NLRP14 (NLR family pyrin domain containing 14) in Bos taurus [E1BDZ4]

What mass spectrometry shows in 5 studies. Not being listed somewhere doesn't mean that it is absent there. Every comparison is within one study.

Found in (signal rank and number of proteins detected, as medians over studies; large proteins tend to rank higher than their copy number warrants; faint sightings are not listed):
8-12 cell embryo: no. 52 of 1600 (1 study)
4-6 cell embryo: no. 70 of 1600 (1 study)
embryo: no. 88 of 1700 (1 study)
oocytes: no. 130 of 700 (2 studies, 27 to 230)
blastocyst: no. 250 of 2200 (2 studies, 150 to 360)